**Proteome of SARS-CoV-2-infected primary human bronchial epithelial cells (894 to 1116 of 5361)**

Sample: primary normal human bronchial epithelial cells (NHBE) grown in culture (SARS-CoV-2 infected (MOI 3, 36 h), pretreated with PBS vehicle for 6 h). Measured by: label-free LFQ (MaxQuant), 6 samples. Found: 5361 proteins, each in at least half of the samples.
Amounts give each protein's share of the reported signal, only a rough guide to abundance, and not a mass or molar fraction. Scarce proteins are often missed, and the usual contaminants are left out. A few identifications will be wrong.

FTH1: 0.015%; VPS26A: 0.015%; FARSB: 0.015%; LETM1: 0.015%; PPP1R12A: 0.015%; TM9SF2: 0.015%; PGM2: 0.015%; RAP1GDS1: 0.015%; CKAP5: 0.015%; EHD2: 0.015%; PLXNB2: 0.015%; PLOD1: 0.015%; SEC14L2: 0.015%; HNRNPH3: 0.015%; ACOT2/ACOT1: 0.015%; FUBP3: 0.015%; NAA15: 0.015%.
ATP5PO: 0.015%; EPHA2: 0.014%; PLEKHS1: 0.014%; UPP1: 0.014%; DSC2: 0.014%; ARL6IP5: 0.014%; EDF1: 0.014%; AHSA1: 0.014%; ABCE1: 0.014%; GOT1: 0.014%; ATP5PB: 0.014%; RAP1B/RAP1BL: 0.014%; ATAD3A: 0.014%; DNAJB11: 0.014%; DDB1: 0.014%; PSMB3: 0.014%; DNAJA1: 0.014%.
NOL10: 0.014%; NPLOC4: 0.014%; SF3B3: 0.014%; AK1: 0.014%; STXBP2: 0.014%; CHMP4B: 0.014%; ARHGEF1: 0.014%; SAFB: 0.014%; MAP7D1: 0.014%; PPA2: 0.014%; HNRNPAB: 0.014%; BANF1: 0.014%; SNX3: 0.014%; MEAK7: 0.014%; RPL23: 0.014%; LRBA: 0.014%; RPL37A: 0.014%.
SCP2: 0.014%; PSAP: 0.014%; HNRNPUL1: 0.014%; ARFIP1: 0.014%; ATP5F1C: 0.014%; BAIAP2L1: 0.014%; SEC61A1: 0.014%; AGPS: 0.014%; GSR: 0.014%; RCC1: 0.014%; NACA: 0.014%; STIM1: 0.014%; GRB2: 0.014%; GPX1: 0.014%; PSMD8: 0.014%; AIMP2: 0.014%; IDE: 0.014%.
RO60: 0.014%; UGDH: 0.014%; LAP3: 0.014%; COLGALT1: 0.013%; PSMD10: 0.013%; SEPTIN8: 0.013%; IGF2R: 0.013%; SEC13: 0.013%; PON2: 0.013%; NXN: 0.013%; ASPH: 0.013%; CRYAB: 0.013%; NPC2: 0.013%; GOLGA3: 0.013%; HARS1: 0.013%; LGALSL: 0.013%; ANP32A: 0.013%.
TAX1BP3: 0.013%; TSPO: 0.013%; PPP1CA: 0.013%; RNASE7: 0.013%; RTKN: 0.013%; CD2AP: 0.013%; FAF2: 0.013%; PPP5C: 0.013%; PACSIN2: 0.013%; RRAS: 0.013%; TMEM40: 0.013%; RPL29: 0.013%; TBL1XR1: 0.013%; CAB39L: 0.013%; USP9X: 0.013%; U2AF2: 0.013%; TXNL1: 0.013%.
BCLAF1: 0.013%; CSNK1A1/CSNK1A1L: 0.013%; FARSA: 0.013%; DLST: 0.013%; AP2B1: 0.013%; IDH3A: 0.013%; FAT1: 0.013%; SBDS: 0.013%; STAT3: 0.013%; HSPE1: 0.013%; PPP1R18: 0.013%; RTRAF: 0.013%; KLC2: 0.013%; PABPC4: 0.013%; YWHAH: 0.012%; ELOB: 0.012%; CHORDC1: 0.012%.
BPGM: 0.012%; PSMD5: 0.012%; KLC3: 0.012%; SLC25A24: 0.012%; PSMB4: 0.012%; LARP1: 0.012%; HK2: 0.012%; PTGFRN: 0.012%; ANP32B: 0.012%; NANS: 0.012%; SEC23IP: 0.012%; LYPLA1: 0.012%; MGLL: 0.012%; SRI: 0.012%; CPNE3: 0.012%; SUMO2/SUMO4: 0.012%; GRHPR: 0.012%.
CDA: 0.012%; PTGS2: 0.012%; CRK: 0.012%; GSS: 0.012%; LGMN: 0.012%; PGLS: 0.012%; H1-2: 0.012%; PTPN1: 0.012%; HGS: 0.012%; ARHGDIB: 0.012%; AP3B1: 0.012%; SRM: 0.012%; HERC4: 0.012%; RAB3GAP1: 0.012%; LRRC47: 0.012%; TWF1: 0.012%; EIF3K: 0.012%.
DHRS7: 0.012%; TMED7/TICAM2: 0.012%; PALM2AKAP2: 0.012%; PSMB6: 0.012%; BCAR1: 0.012%; VAPB: 0.012%; RPS28: 0.012%; RPL36: 0.012%; LAMTOR3: 0.012%; BICD2: 0.012%; CES2: 0.012%; GBF1: 0.012%; NAA10: 0.012%; OPTN: 0.012%; MTCH2: 0.011%; COL7A1: 0.011%; SSB: 0.011%.
AP2A1: 0.011%; GBP6: 0.011%; MPST: 0.011%; MAST4: 0.011%; TM9SF3: 0.011%; SF3A1: 0.011%; GLS: 0.011%; AKR1A1: 0.011%; MEMO1: 0.011%; H2AZ2/H2AZ1: 0.011%; NSUN2: 0.011%; TBCA: 0.011%; ASCC3: 0.011%; NAPA: 0.011%; ADAR: 0.011%; SF3A3: 0.011%; PRMT5: 0.011%.
SH3GLB1: 0.011%; PFAS: 0.011%; ATP5F1D: 0.011%; GNG12: 0.011%; LAMTOR1: 0.011%; SPINT1: 0.011%; ATXN2L: 0.011%; DNAJA2: 0.011%; RPL36AL: 0.011%; MAP2K2: 0.011%; PPFIBP1: 0.011%; TGFBI: 0.011%; SDCBP: 0.011%; UBE2I: 0.011%; ICAM1: 0.011%; TOP1: 0.011%; TARDBP: 0.011%.
STAT1: 0.011%; LMNB1: 0.011%; TPP2: 0.011%; USP7: 0.011%; EIF3H: 0.011%; OSBPL3: 0.011%; NQO1: 0.011%, seen in 5 of 6; CYRIB: 0.011%; UQCRFS1/UQCRFS1P1: 0.011%; SEPTIN4: 0.011%; IL1B: 0.011%; HSD17B10: 0.011%; BID: 0.011%; ACAA1: 0.011%; IKBIP: 0.011%; NDUFS2: 0.011%; OGA: 0.011%.
FAM114A1: 0.011%; SNRPD3: 0.011%.